TBCC (Tubulin-specific chaperone C) in Bos taurus

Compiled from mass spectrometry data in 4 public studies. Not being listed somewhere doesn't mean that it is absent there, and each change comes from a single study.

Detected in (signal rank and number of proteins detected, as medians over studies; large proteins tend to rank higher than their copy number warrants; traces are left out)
submandibular gland: no. 1500 of 3100 (1 study)
kidney: no. 2700 of 5200 (1 study)
arcuate nucleus: no. 2600 of 4300 (1 study)

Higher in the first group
small extracellular vesicles isolated by ultracentrifugation from foetal bovine serum; heat inactivation after EV depletion vs no heat inactivation: 2.6× (n=3)
small extracellular vesicles isolated by ultracentrifugation from foetal bovine serum; heat inactivation after EV depletion vs heat inactivation before EV depletion: 2.4× (n=3)